**Type III secretion protein PcrV (pcrV), Pseudomonas aeruginosa**

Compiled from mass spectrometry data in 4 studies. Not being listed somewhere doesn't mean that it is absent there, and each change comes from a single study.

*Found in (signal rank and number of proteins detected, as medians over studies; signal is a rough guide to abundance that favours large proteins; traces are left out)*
- cultured cells	rank 1400 of 2800 (3 studies, 700 to 2600)

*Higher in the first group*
- Pseudomonas aeruginosa UCBPP-PA14 cells in MOPS minimal medium; nutrient-replete growth vs 48 h nitrogen starvation: quantified only in Nutrient replete (n=4)

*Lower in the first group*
- Pseudomonas aeruginosa clinical isolate LESB58 grown in cation-adjusted Mueller-Hinton broth; hydrogen peroxide (2 h) vs untreated 2 h control: 14× (n=4)
- Pseudomonas aeruginosa clinical isolate LESB58 grown in cation-adjusted Mueller-Hinton broth; carbenicillin (4 h) vs untreated 4 h control: 12× (n=4)
- Pseudomonas aeruginosa clinical isolate LESB58 grown in cation-adjusted Mueller-Hinton broth; piperacillin (4 h) vs untreated 4 h control: 2.1× (n=4)